Title: PP_5267 – Cytochrome c5 in Pseudomonas putida

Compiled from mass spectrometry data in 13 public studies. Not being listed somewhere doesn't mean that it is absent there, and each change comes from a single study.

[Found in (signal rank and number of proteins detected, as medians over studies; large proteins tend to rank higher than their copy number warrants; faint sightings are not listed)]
cultured cells  #630 of 2100 (11 studies, middle half 470 to 730)

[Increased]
acetate vs glucose as carbon source — Pseudomonas putida KT2440 wild-type strain cultures — 3.2× (n=3)
evolved strain LSM1 vs parental strain JE3692, both in glucose minimal medium — cells of engineered Pseudomonas putida KT2440 strains — 3.1× (n=4)
CRISPRi of PP_0813, PP_0814, PP_1769 vs control strain — Pseudomonas putida KT2440 isoprenol-producing CRISPRi strains — 1.7× (n=3)

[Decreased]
p-coumarate added to D-alanine and L-malate vs D-alanine and L-malate alone — engineered Pseudomonas putida KT2440 strain grown in M9 minimal medium — 1.7× (n=3)
isoprenol vs no isoprenol — Pseudomonas putida KT2440 strain HGL0496 cultured in M9 glucose medium — 8.3× (n=3)
isoprenol vs no isoprenol — Pseudomonas putida KT2440 strain HGL0500 cultured in M9 glucose medium — 7.8× (n=3)
48 h vs 8 h in deepwell plates — Pseudomonas putida KT2440 engineered strain 2595 — 14× (n=3)
50 uM PQQ vs DMSO, start-phase culture — Pseudomonas putida KT2440 cells — 1.9× (n=4)